# A0A0D9R8V2 (Chitobiosyldiphosphodolichol beta-mannosyltransferase), Chlorocebus sabaeus

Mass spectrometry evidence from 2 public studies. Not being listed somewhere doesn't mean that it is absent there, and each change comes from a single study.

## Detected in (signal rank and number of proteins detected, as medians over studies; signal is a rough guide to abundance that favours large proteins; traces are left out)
  Vero E6 cells (Chlorocebus sabaeus with Severe acute respiratory syndrome coronavirus 2) — #3500 of 6100 (1 study)
  Vero E6 cells — #3600 of 6100 (1 study)
  COS-7 cells — #4600 of 7900 (1 study)